Sus scrofa A0A5G2R9V1, Ig-like domain-containing protein

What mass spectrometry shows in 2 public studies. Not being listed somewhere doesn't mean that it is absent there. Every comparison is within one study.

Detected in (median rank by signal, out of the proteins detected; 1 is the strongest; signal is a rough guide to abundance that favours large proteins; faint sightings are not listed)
- blood serum [#190 of 320 (1 study)]

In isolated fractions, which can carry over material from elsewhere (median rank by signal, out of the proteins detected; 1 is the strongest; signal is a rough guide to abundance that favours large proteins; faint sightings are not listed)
- blood plasma, depleted of abundant proteins [#260 of 1100 (1 study)]

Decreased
- blood plasma of female Yorkshire pigs depleted of abundant proteins, 36 h into the experiment | abdominal sepsis with early APRV vs sham laparotomy | 2.2-fold (n=4)